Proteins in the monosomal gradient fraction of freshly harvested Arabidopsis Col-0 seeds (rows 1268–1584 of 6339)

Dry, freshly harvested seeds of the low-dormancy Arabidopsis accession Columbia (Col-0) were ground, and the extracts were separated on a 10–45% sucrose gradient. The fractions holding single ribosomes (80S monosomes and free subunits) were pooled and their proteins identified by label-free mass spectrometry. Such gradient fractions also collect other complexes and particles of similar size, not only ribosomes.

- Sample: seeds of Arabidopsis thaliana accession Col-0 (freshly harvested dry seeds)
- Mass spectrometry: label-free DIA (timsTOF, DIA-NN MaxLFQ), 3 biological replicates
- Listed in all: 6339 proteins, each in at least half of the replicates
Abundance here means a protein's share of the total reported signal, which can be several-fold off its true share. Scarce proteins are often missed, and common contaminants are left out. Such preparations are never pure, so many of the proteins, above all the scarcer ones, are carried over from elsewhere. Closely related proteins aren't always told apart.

gene_name	protein_id	protein_name	share (ppm)	known_location
COQ9	F4IE14	Ubiquinone biosynthesis protein	64	
LACS4	Q9T0A0	Long chain acyl-CoA synthetase 4	64	
EIF2B	Q41969	Eukaryotic translation initiation factor 2 subunit beta	64	cytoplasm and cytosol
RD21B	Q9FMH8	Probable cysteine protease RD21B	64	
PER22	P24102	Peroxidase 22	64	secreted and vacuole
At1g54290	Q94JV4	Protein translation factor SUI1 homolog 2	64	
PSRP5	Q9LER7	Large ribosomal subunit protein cL37	64	plastid and chloroplast
FTSH8	Q8W585	ATP-dependent zinc metalloprotease FTSH 8, chloroplastic	64	plastid and chloroplast
OFUT1	Q8W486	O-fucosyltransferase 1	64	Golgi
IIL1	Q94AR8	3-isopropylmalate dehydratase large subunit, chloroplastic	64	plastid and chloroplast
At1g32060	P25697	Phosphoribulokinase, chloroplastic	64	plastid and chloroplast
APG	P40602	Anther-specific proline-rich protein APG	63	
At3g24170	P48641	Glutathione reductase, cytosolic	63	cytoplasm
ATTI4	Q8RYE7	Defensin-like protein 196	63	secreted
SYNC1	Q9SW96	Asparagine--tRNA ligase, cytoplasmic 1	63	cytoplasm and cytosol
ACLB-2	Q9FGX1	ATP-citrate synthase beta chain protein 2	63	cytoplasm and cytosol
AT4G12700.1	Q9SU16	At4g12700	63	
SOX	Q9S850	Sulfite oxidase	63	peroxisome
PHS2	Q9SD76	Alpha-glucan phosphorylase 2, cytosolic	63	cytoplasm
APT1	P31166	Adenine phosphoribosyltransferase 1, chloroplastic	63	plastid and chloroplast
GNAT8	Q9ZV06	GCN5-related N-acetyltransferase 8	63	cytoplasm and nucleus
ND4	P93313	NADH-ubiquinone oxidoreductase chain 4	63	mitochondrion
At3g02760	F4IYF8	Histidine--tRNA ligase, cytoplasmic	63	cytoplasm and cytosol
APXS	Q42592	L-ascorbate peroxidase S, chloroplastic/mitochondrial	63	mitochondrion and plastid
MUB3.19	Q9FLF3	Ribosomal protein L18e/L15 superfamily protein	63	
CSY1/CSY3	Q9LXS7	Citrate synthase 1, peroxisomal	63	peroxisome
IMPA2	F4JL11	Importin subunit alpha-2	63	nucleus
PIP	P93732	Proline iminopeptidase	63	cytoplasm
GSDA	Q94BU8	Guanosine deaminase	63	cytoplasm and nucleus
At5g44380	Q9FKV0	Berberine bridge enzyme-like 24	63	secreted and cell wall
PRS4	Q680A5	Ribose-phosphate pyrophosphokinase 4	63	
EXLA1	Q9LZT4	Expansin-like A1	63	membrane
OTU1	Q9ZUV4	At2g28120/F24D13.9	62	
At1g12064	Q1G3V1	Transmembrane protein	62	
At1g36050	F4I1K2	Endoplasmic reticulum vesicle transporter protein	62	
RPL26B	Q9FJX2	Large ribosomal subunit protein uL24y	62	
FOX3	Q9FZC6	Berberine bridge enzyme-like 5	62	secreted and cell wall
EIF4A3	Q94A52	Eukaryotic initiation factor 4A-III homolog	62	nucleus and nucleoplasm
HDT3	Q9LZR5	Histone deacetylase HDT3	62	nucleus and nucleolus
BCCP1	Q42533	Biotin carboxyl carrier protein of acetyl-CoA carboxylase 1, chloroplastic	62	plastid and chloroplast
AT2G41150.1	F4IJX5	Plant/protein	62	
PTEN2A	Q9LT75	Phosphatidylinositol 3,4,5-trisphosphate 3-phosphatase and protein-tyrosine-phosphatase PTEN2A	62	
At3g10200	Q84TJ0	Probable methyltransferase PMT6	62	endoplasmic reticulum
MKM21.12	Q8GXS6	Mitochondrial ribosomal protein L27	62	
SDRA	Q9S9W2	Short-chain dehydrogenase/reductase SDRA	62	peroxisome
PDIL1-6	Q66GQ3	Protein disulfide isomerase-like 1-6	62	endoplasmic reticulum
MAB16.20	F4K2Y3	Alpha/beta-Hydrolases superfamily protein	62	
NOP56	Q9SGT7	Nucleolar protein 56	62	
BET11	Q9M2J9	Bet1-like SNARE 1-1	62	Golgi and endoplasmic reticulum
ERD2A	P35402	ER lumen protein-retaining receptor A	62	endoplasmic reticulum
At2g44310	O64866	Calcium-binding EF-hand family protein	61	
SKS4	O65449	At4g22010	61	
ISE4	Q9FJW0	RuvB-like helicase	61	
At4g02580	O22769	NADH dehydrogenase [ubiquinone] flavoprotein 2, mitochondrial	61	mitochondrion
PCK1	Q9T074	Phosphoenolpyruvate carboxykinase (ATP) 1	61	cytoplasm
IPS1/IPS2	P42801	Inositol-3-phosphate synthase isozyme 1	61	cytoplasm and cytosol
TRX5	Q39241	Thioredoxin H5	61	cytoplasm
At1g35190	Q9C6F0	2-oxoglutarate (2OG) and Fe(II)-dependent oxygenase superfamily protein	61	
GAL1	Q9SEE5	Galactokinase	61	
HEXO3	Q8L7S6	Beta-hexosaminidase 3	61	cell membrane
LPCAT1/LPCAT2	F4IDU4	Lysophospholipid acyltransferase 1	61	endoplasmic reticulum
RLK7	F4I2N7	Receptor-like protein kinase 7	61	membrane
OFUT15	F4HYR4	O-fucosyltransferase 15	61	membrane
GDI1	Q96254	Guanosine nucleotide diphosphate dissociation inhibitor 1	61	
SEH	Q42566	soluble epoxide hydrolase	61	
PAA2	O81147	Proteasome subunit alpha type-6-B	61	cytoplasm and nucleus
PV42A	Q9XI37	SNF1-related protein kinase regulatory subunit gamma-like PV42a	61	
CLPR3	Q8L770	ATP-dependent Clp protease proteolytic subunit-related protein 3, chloroplastic	61	plastid and chloroplast
PSRP2	Q8VYM4	Small ribosomal subunit protein cS22	61	plastid and chloroplast
ACCT1	Q9FIK7	Acetyl-CoA acetyltransferase 1	61	cytoplasm and peroxisome
UAH	Q8VXY9	Ureidoglycolate hydrolase	61	endoplasmic reticulum
At1g49740	Q9FXA0	F14J22.5 protein	61	
SCPL20	Q8L7B2	Serine carboxypeptidase-like 20	61	secreted
At5g27470	Q39230	Serine--tRNA ligase, cytoplasmic	60	cytoplasm and cytosol
PDS5C	Q8GUP3	Sister chromatid cohesion protein PDS5 homolog C	60	nucleus
ACX1	O65202	Peroxisomal acyl-coenzyme A oxidase 1	60	peroxisome
At3g08740	Q8VZW6	Elongation factor P (EF-P) family protein	60	
FBA1	Q9SJU4	Fructose-bisphosphate aldolase 1, chloroplastic	60	plastid and chloroplast
At4g17830	Q9C5C4	Acetylornithine deacetylase	60	
PIP2-7	P93004	Aquaporin PIP2-7	60	cell membrane
SIA1	Q8VZJ0	Sialyltransferase-like protein 1	60	Golgi
MOP10.2	Q9FFG6	AT5g05480/MOP10_2	60	
CURT1A	O04616	Protein CURVATURE THYLAKOID 1A, chloroplastic	60	plastid and chloroplast
CLSC5	Q8RWB7	Probable methyltransferase At1g29790	60	Golgi
UGGT	Q0WL80	UDP-glucose:glycoprotein glucosyltransferase	60	endoplasmic reticulum
QSOX2	Q9ZU40	Sulfhydryl oxidase 2	59	secreted
GLO5/GLO1/GLO2	O49506	Glycolate oxidase 3	59	peroxisome
At5g48480	Q9LV66	Uncharacterized protein At5g48480	59	
PCP-LIKE	Q8LAK5	Small nuclear ribonucleoprotein E	59	
EIF4B2	Q9SAD7	Eukaryotic translation initiation factor 4B2	59	nucleus
VHA-d2/VHA-d1	Q9LHA4	V-type proton ATPase subunit d2	59	vacuole
STR2	Q24JL3	Thiosulfate/3-mercaptopyruvate sulfurtransferase 2	59	cytoplasm
At5g27670	Q94F49	Probable histone H2A.5	59	nucleus and chromosome
HIR1	Q9FM19	Hypersensitive-induced response protein 1	59	cell membrane
GSTU17	Q9FUS8	Glutathione S-transferase U17	59	cytoplasm and cytosol
RER3	Q9C9Z2	Protein RETICULATA-RELATED 3, chloroplastic	59	plastid and chloroplast
At1g07040	Q9LMJ7	2-oxoadipate dioxygenase/decarboxylase, chloroplastic	58	plastid and chloroplast
TUBB5	P29513	Tubulin beta-5 chain	58	cytoplasm and cytoskeleton
PAB4	O22173	Polyadenylate-binding protein 4	58	cytoplasm and nucleus
At4g39880	Q9SMR5	Large ribosomal subunit protein uL23m	58	
EMB2360	P42770	Glutathione reductase, chloroplastic	58	plastid and chloroplast
At2g26750	O48789	soluble epoxide hydrolase	58	
At2g29300	Q42182	Tropinone reductase homolog At2g29300	58	
At1g08370	Q9SJF3	mRNA-decapping enzyme-like protein	58	cytoplasm and p-body
HSP70-3	O65719	Heat shock 70 kDa protein 3	58	cytoplasm and nucleus
PME59	Q9FHN5	Probable pectinesterase/pectinesterase inhibitor 59	58	secreted and cell wall
APUM5	Q9LJX4	Pumilio homolog 5	58	cytoplasm
PUX10	Q9M0N1	Plant UBX domain-containing protein 10	58	
TUBB7	P29515	Tubulin beta-7 chain	58	cytoplasm and cytoskeleton
TAT	Q9LVY1	Tyrosine aminotransferase	58	
UUAT1	Q9FYE5	UDP-URONIC ACID TRANSPORTER 1	58	Golgi
APXT	Q42593	L-ascorbate peroxidase T, chloroplastic	57	plastid and chloroplast
SYP121	Q9ZSD4	Syntaxin-121	57	cell membrane and Golgi
VIK	Q9XI87	Serine/threonine-protein kinase VIK	57	vacuole
HIR4	Q9FHM7	Hypersensitive-induced response protein 4	57	cell membrane
RDP1	Q94AK8	Ribosome assembly factor mrt4	57	
At4g29120	Q9SZE1	Probable 3-hydroxyisobutyrate dehydrogenase-like 1, mitochondrial	57	mitochondrion
DAP	Q93ZN9	LL-diaminopimelate aminotransferase, chloroplastic	57	plastid and chloroplast
AOP3	Q9ZTA1	2-oxoglutarate-dependent dioxygenase AOP3	57	
MUSE7	Q9FNM0	28 kDa heat/acid-stable phosphoprotein-like protein	57	
NPU	Q8L776	ATP-dependent helicase/deoxyribonuclease subunit B	57	
SYP61	Q946Y7	Syntaxin-61	57	Golgi and prevacuolar compartment membrane
MIRO1	Q8RXF8	Mitochondrial Rho GTPase 1	57	mitochondrion
At5g11560	F4JXW9	ER membrane protein complex subunit 1	57	
At1g22430	Q9SK86	Alcohol dehydrogenase-like 1	56	cytoplasm
rps14	P56804	Small ribosomal subunit protein uS14c	56	plastid and chloroplast
At3g21400	Q9LIF6	Dynein beta chain, ciliary protein	56	
HSP70-1	P22953	Heat shock 70 kDa protein 1	56	cytoplasm and cytosol
ARA1	O23461	L-arabinokinase	56	membrane
SUC3	O80605	Sucrose transport protein SUC3	56	cell membrane
PPA6	Q9LXC9	Soluble inorganic pyrophosphatase 6, chloroplastic	56	plastid and chloroplast
GRF4	P46077	14-3-3-like protein GF14 phi	56	nucleus and cytoplasm
PAP1	O81439	Probable plastid-lipid-associated protein 1, chloroplastic	56	plastid and chloroplast
GLX2-4	Q8LDW8	Probable hydroxyacylglutathione hydrolase 2, chloroplastic	56	plastid and chloroplast
dl3740c	O23392	HSR201-like protein	56	
At3g51580	F4J4F8	Transmembrane protein	56	
SEC3A	Q9SX85	Exocyst complex component SEC3A	56	cytoplasm and cytosol
ALDH10A8	Q9S795	Aminoaldehyde dehydrogenase ALDH10A8, chloroplastic	56	cytoplasm and plastid
SPDSYN2	O48661	Spermidine synthase 2	56	
At5g11960	Q8RWH8	Probable magnesium transporter NIPA9	56	cell membrane and early endosome
ATJ3	Q94AW8	Chaperone protein dnaJ 3	56	membrane
IPP1	Q38929	Isopentenyl-diphosphate Delta-isomerase I, chloroplastic	56	plastid and chloroplast
C/VIF1	F4HWQ8	Cell wall / vacuolar inhibitor of fructosidase 1	55	vacuole
At5g12950	Q9LXU4	Proline-tRNA ligase (DUF1680)	55	
LPP3	Q8LFD1	Putative lipid phosphate phosphatase 3, chloroplastic	55	plastid and chloroplast
TRN1	Q8H0U4	Transportin-1	55	cytoplasm and nucleus
LYSA1/LYSA2	Q949X7	Diaminopimelate decarboxylase 1, chloroplastic	55	plastid and chloroplast
GLYI8	Q9SKM8	Expressed protein	55	
MRSA2	Q9LY15	Peptide methionine sulfoxide reductase A2	55	cytoplasm and cytosol
At5g51830	Q9FLH8	Probable fructokinase-7	55	
AAE20	Q9SS01	Benzoate--CoA ligase, peroxisomal	55	peroxisome
S-ACP-DES5	Q9M879	Stearoyl-[acyl-carrier-protein] 9-desaturase 5, chloroplastic	55	plastid and chloroplast
NBR1	Q9SB64	Protein NBR1 homolog	55	cytoplasm and vacuole
CHLP	Q9CA67	Geranylgeranyl diphosphate reductase, chloroplastic	55	plastid and chloroplast
CYFBP	Q9MA79	Fructose-1,6-bisphosphatase, cytosolic	55	cytoplasm and nucleus
T22K7_10	Q9M292	Nicalin	54	
ACLA-1	Q9SGY2	ATP-citrate synthase alpha chain protein 1	54	cytoplasm and cytosol
COX5B-1	Q9LW15	Cytochrome c oxidase subunit 5b-1, mitochondrial	54	mitochondrion
ADF2	Q39251	Actin-depolymerizing factor 2	54	cytoplasm and cytoskeleton
TPLATE	F4J8D3	Protein TPLATE	54	cytoplasm and cytoskeleton
CP29B	Q9ZUU4	RNA-binding protein CP29B, chloroplastic	54	plastid and chloroplast
DIM	Q39085	Delta(24)-sterol reductase	54	microsome membrane
S-ACP-DES1	Q9LF04	Stearoyl-[acyl-carrier-protein] 9-desaturase 1, chloroplastic	54	plastid and chloroplast
CATHB2	Q93VC9	Cathepsin B-like protease 2	54	vacuole
At4g23500	O81746	Pectin lyase-like superfamily protein	54	
PAB2	P42731	Polyadenylate-binding protein 2	54	cytoplasm and nucleus
FIP1	Q9SE96	GEM-like protein 1	54	
HPR2	Q9CA90	Glyoxylate/hydroxypyruvate reductase A HPR2	54	cytoplasm
PAD1	P30186	Proteasome subunit alpha type-7-A	54	cytoplasm and nucleus
T19K24.3	O48574	Gb|AAC79135.1	54	
ACX3	P0CZ23	Acyl-coenzyme A oxidase 3, peroxisomal	54	peroxisome
At4g36945	F4JQJ7	PLC-like phosphodiesterases superfamily protein	54	
CBR2	P83291	NADH-cytochrome b5 reductase-like protein	54	mitochondrion
CYSC1	Q9S757	Bifunctional L-3-cyanoalanine synthase/cysteine synthase C1, mitochondrial	54	mitochondrion
At3g25160	Q5PNU5	At3g25160	54	
F21O3.19	Q9SRR8	2Fe-2S ferredoxin-like superfamily protein	54	
ECA1/ECA4	P92939	Calcium-transporting ATPase 1, endoplasmic reticulum-type	54	endoplasmic reticulum
ASN1	P49078	Asparagine synthetase [glutamine-hydrolyzing] 1	54	
TSBTYPE2	Q9FFW8	tryptophan synthase	54	
PSL5	Q9FN05	Probable glucan 1,3-alpha-glucosidase	53	endoplasmic reticulum
OEP61	B7ZWR6	Outer envelope protein 61	53	endoplasmic reticulum and plastid
NAT5	Q8RWE9	Nucleobase-ascorbate transporter 5	53	membrane
At1g64065	Q6DST1	Late embryogenesis abundant protein At1g64065	53	membrane
PECT1	Q9ZVI9	Ethanolamine-phosphate cytidylyltransferase	53	mitochondrion
MBS2	Q9FFD8	Protein METHYLENE BLUE SENSITIVITY 2	53	nucleus and cytoplasm
OASB	P47999	Cysteine synthase, chloroplastic/chromoplastic	53	plastid and chloroplast
LGALDH	O81884	L-galactose dehydrogenase	53	
CYP73A5	P92994	Trans-cinnamate 4-monooxygenase	53	membrane
CAP1	O65902	Cyclase-associated protein 1	53	
At3g12860	Q9LTV0	Nucleolar protein 56	53	
GAPA2	Q9LPW0	Glyceraldehyde-3-phosphate dehydrogenase GAPA2, chloroplastic	53	plastid and chloroplast
At5g46560	F4KHI7	Man1-Src1p-carboxy-terminal domain protein	53	
At4g20830	Q9SVG4	Berberine bridge enzyme-like 19	53	secreted and cell wall
At2g40290	Q9SIZ2	Eukaryotic translation initiation factor 2 subunit alpha homolog	53	
GC1	Q8S8N9	Golgin candidate 1	53	Golgi
F27H5_130	Q9LY31	Palmitoyl-protein thioesterase 1	52	
UPP	Q9M336	Uracil phosphoribosyltransferase, chloroplastic	52	plastid and chloroplast
GSA1/GSA2	P42799	Glutamate-1-semialdehyde 2,1-aminomutase 1, chloroplastic	52	plastid and chloroplast
MED24.18	Q940I2	Thioredoxin family protein	52	
NAA15	Q8VZM1	N-terminal acetyltransferase A complex auxiliary subunit NAA15	52	
CYS5	Q41916	Cysteine proteinase inhibitor 5	52	secreted
ADK1	O82514	Adenylate kinase 4	52	cytoplasm
PYRD	P32746	Dihydroorotate dehydrogenase (quinone), mitochondrial	52	mitochondrion
AAPT1	O82567	Choline/ethanolaminephosphotransferase 1	52	membrane
ALDH2C4	Q56YU0	Aldehyde dehydrogenase family 2 member C4	52	cytoplasm and cytosol
At1g17620	Q9LNP3	At1g17620/F11A6_23	52	
At1g68220	Q9C9F7	Aerobic coproporphyrinogen-III oxidase (DUF1218)	52	
CYP71B14	P58051	Cytochrome P450 71B14	52	membrane
HER2	Q93ZM6	AT5g63620/MBK5_9	52	
FACE1	Q8RX88	CAAX prenyl protease 1 homolog	52	endoplasmic reticulum
At2g19940	Q93Z70	Probable N-acetyl-gamma-glutamyl-phosphate reductase, chloroplastic	51	plastid and chloroplast
RPL2-N	P93311	Large ribosomal subunit protein uL2mz, N-terminal part	51	mitochondrion
At3g61260	Q9M2D8	Uncharacterized protein At3g61260	51	cell membrane
SLY1	Q9SL48	SEC1 family transport protein SLY1	51	
OEP37	O80565	Outer envelope pore protein 37, chloroplastic	51	plastid and chloroplast
FKBP15-2	Q38936	Peptidyl-prolyl cis-trans isomerase FKBP15-2	51	endoplasmic reticulum
F4F15.340	Q9SUY2	AT3g52230/F4F15_340	51	
DPE2	Q8RXD9	4-alpha-glucanotransferase DPE2	51	cytoplasm and cytosol
HSA32	Q8GWL1	Protein HEAT-STRESS-ASSOCIATED 32	51	
At2g36885	Q8S8F1	Expressed protein	51	
MT-CYB	P42792	Cytochrome b	51	mitochondrion
HISN4	Q9SZ30	Imidazole glycerol phosphate synthase hisHF, chloroplastic	51	plastid and chloroplast
DAA1	F4I5A3	P-loop containing nucleoside triphosphate hydrolases superfamily protein	51	
PA200	F4JC97	Proteasome activator subunit 4	51	
ASD2	Q8VZR2	Alpha-L-arabinofuranosidase 2	51	secreted and extracellular space
MBK5.16	Q9FFP6	Pyruvate kinase	51	
PUMP1	O81845	Mitochondrial uncoupling protein 1	51	mitochondrion
PP2AA3	Q38951	Serine/threonine-protein phosphatase 2A 65 kDa regulatory subunit A gamma isoform	51	cytoplasm and cytosol
At4g32750	Q8LA21	At4g32750	50	
METK4	Q9LUT2	S-adenosylmethionine synthase 4	50	cytoplasm
At5g13360	F4K2J2	Auxin-responsive GH3 family protein	50	
At1g67300	Q9FYG3	Probable plastidic glucose transporter 2	50	plastid and chloroplast
At4g31340	Q8GUN1	AT4G31340 protein	50	
NDB1	Q1JPL4	External alternative NAD(P)H-ubiquinone oxidoreductase B1, mitochondrial	50	mitochondrion and peroxisome
MQJ2.6	Q9FGH3	Cinnamoyl-CoA reductase-like protein	50	
PBE1	O23717	Proteasome subunit beta type-5-A	50	cytoplasm and nucleus
DRG3	Q9SVA6	Developmentally-regulated G-protein 3	50	
OST3B	Q9SYB5	Probable dolichyl-diphosphooligosaccharide--protein glycosyltransferase subunit 3B	50	endoplasmic reticulum
MAH20.13	Q9FNN1	Pyruvate kinase	50	
GRXS16	Q8H7F6	Bifunctional monothiol glutaredoxin-S16, chloroplastic	50	plastid and chloroplast
At1g73230	Q9CAT7	Nascent polypeptide-associated complex subunit beta	50	
MRO11.11	Q9FF95	At5g23850	50	
At5g44360	Q9FKV2	Berberine bridge enzyme-like 23	50	secreted and cell wall
UBP14	Q8L6Y1	Ubiquitin carboxyl-terminal hydrolase 14	50	
PCK2/PCK1	B5X574	Phosphoenolpyruvate carboxykinase (ATP) 2	50	cytoplasm
At3g27200	Q8VY59	At3g27200	50	
MTI20.11	Q8L8S0	At5g57860	50	
At4g17560	Q8W463	Large ribosomal subunit protein bL19cz	50	plastid and chloroplast
MSRB2	Q9C5C8	Peptide methionine sulfoxide reductase B2, chloroplastic	50	plastid and chloroplast
At2g40600	Q8H114	Appr-1-p processing enzyme family protein	50	
MPPalpha2/MPPalpha1	O04308	Probable mitochondrial-processing peptidase subunit alpha-2, chloroplastic/mitochondrial	50	plastid and chloroplast
LYM1	Q93ZH0	LysM domain-containing GPI-anchored protein 1	50	cell membrane and secreted
MCCA	Q42523	Methylcrotonoyl-CoA carboxylase subunit alpha, mitochondrial	50	mitochondrion
FUT1	Q9SWH5	Galactoside 2-alpha-L-fucosyltransferase	49	Golgi
At1g47640	Q9SX96	BOS complex subunit TMEM147	49	
At5g58330	Q8H1E2	Malate dehydrogenase [NADP], chloroplastic	49	plastid and chloroplast
At5g15910	Q949S7	NAD(P)-binding Rossmann-fold superfamily protein	49	
CUL1	Q94AH6	Cullin-1	49	nucleus and cytoplasm
T5P19_110	Q9LXZ4	GroES-like zinc-binding alcohol dehydrogenase family protein	49	
PAB8	Q9FXA2	Polyadenylate-binding protein 8	49	cytoplasm and nucleus
T23J7.130	Q9STT3	Aldose 1-epimerase	49	
PSAN	P49107	Photosystem I reaction center subunit N, chloroplastic	49	plastid and chloroplast
APSE	F4JCI4	Alpha-galactosidase	49	
ECHIA	Q6NL24	Probable enoyl-CoA hydratase 1, peroxisomal	49	peroxisome
At1g52510	Q8VZ57	Alpha/beta-Hydrolases superfamily protein	49	
At2g35410	O82299	Putative chloroplast RNA binding protein	49	
At5g17530	A0A1P8BGI7	phosphoglucomutase (alpha-D-glucose-1,6-bisphosphate-dependent)	49	
VIP3	Q9SZQ5	WD repeat-containing protein VIP3	49	nucleus and cytoplasm
LACS9	Q9CAP8	Long chain acyl-CoA synthetase 9, chloroplastic	49	plastid and chloroplast
SSL12	P94111	Protein STRICTOSIDINE SYNTHASE-LIKE 12	49	vacuole
CML20	O82659	Probable calcium-binding protein CML20	49	
At3g23300	Q8H118	Probable methyltransferase PMT1	48	Golgi
UGD3	Q9LF33	UDP-glucose 6-dehydrogenase 3	48	
GC6	B0F9L4	Golgin candidate 6	48	Golgi
AATP1	Q39002	ADP,ATP carrier protein 1, chloroplastic	48	plastid and chloroplast
DAP1	Q9LST0	AT5g60160/f15l12_20	48	
At3g03920	Q8VZT0	Putative H/ACA ribonucleoprotein complex subunit 1-like protein 1	48	nucleus and nucleolus
At1g79010/At1g16700	Q42599	NADH dehydrogenase [ubiquinone] iron-sulfur protein 8-A, mitochondrial	48	mitochondrion
LPR2	Q949X9	Multicopper oxidase LPR2	48	endoplasmic reticulum
RBGD2	O22791	Putative RNA-binding protein	48	
NRS/ER	Q9LQ04	Bifunctional dTDP-4-dehydrorhamnose 3,5-epimerase/dTDP-4-dehydrorhamnose reductase	48	
TIF3K1	Q9SZA3	Eukaryotic translation initiation factor 3 subunit K	48	cytoplasm
YSL6	Q6R3K6	Probable metal-nicotianamine transporter YSL6	48	membrane
T22E16.90	Q9M2T6	glucan endo-1,3-beta-D-glucosidase	48	
MOCS2	O22827	Molybdopterin synthase catalytic subunit	48	cytoplasm
UBP6	Q949Y0	Ubiquitin carboxyl-terminal hydrolase 6	48	
BIG	Q9SRU2	Auxin transport protein BIG	48	membrane
At5g36230	A0A1P8BB34	ARM repeat superfamily protein	48	
At1g21440	Q501F7	At1g21440	48	
At2g40660	Q93VB0	Nucleic acid-binding, OB-fold-like protein	48	
At1g52600	Q9SSR2	Signal peptidase complex catalytic subunit SEC11	48	
TIC110	Q8LPR9	Protein TIC110, chloroplastic	48	plastid and chloroplast
VPS35A	Q7X659	Vacuolar protein sorting-associated protein 35A	47	cytoplasm and endosome membrane
CPK15/CPK21	O49717	Calcium-dependent protein kinase 15	47	membrane
At5g23535	Q9LT09	50S ribosomal protein L24	47	
At1g01800	Q94K30	AT1G01800 protein	47	
LAP3/LAP2	Q8RX72	Leucine aminopeptidase 3, chloroplastic	47	plastid and chloroplast
NOP2A	Q9FG73	25S rRNA (cytosine-C(5))-methyltransferase NOP2A	47	nucleus and nucleolus
PAB	Q94JY0	Protein IN CHLOROPLAST ATPASE BIOGENESIS, chloroplastic	47	plastid and chloroplast
At4g28480	O49457	DNAJ heat shock family protein	47	
At2g39960	P58684	Signal peptidase complex subunit 2	47	endoplasmic reticulum
VPS26B	Q9T091	Vacuolar protein sorting-associated protein 26B	47	cytoplasm and endosome membrane
At3g12180	Q9C7D7	Protein cornichon homolog 1	47	membrane
CPX1	Q9LR75	Coproporphyrinogen-III oxidase 1, chloroplastic	47	plastid and chloroplast
MSI4	O22607	WD-40 repeat-containing protein MSI4	47	nucleus
PRA1A2	Q8GWC3	PRA1 family protein A2	47	endosome membrane
At2g46140	O82355	Desiccation-related protein At2g46140	47	
At5g19150	Q94AF2	ATP-dependent (S)-NAD(P)H-hydrate dehydratase	47	plastid and chloroplast
At1g52360	Q9C827	Coatomer subunit beta'-2	47	cytoplasm and Golgi
PREP1	Q9LJL3	Presequence protease 1, chloroplastic/mitochondrial	46	plastid and chloroplast
BI-1	Q9LD45	Bax inhibitor 1	46	endoplasmic reticulum
TT10	Q84J37	Laccase-15	46	secreted and extracellular space
CCOAOMT1	O49499	Caffeoyl-CoA O-methyltransferase 1	46	
SPS1	Q94BT0	Sucrose-phosphate synthase 1	46	
PAE11	Q9FH82	Pectin acetylesterase 11	46	secreted and cell wall
LTP10	Q9LZV9	Non-specific lipid-transfer protein 10	46	
THFS	Q9SPK5	Formate--tetrahydrofolate ligase	46	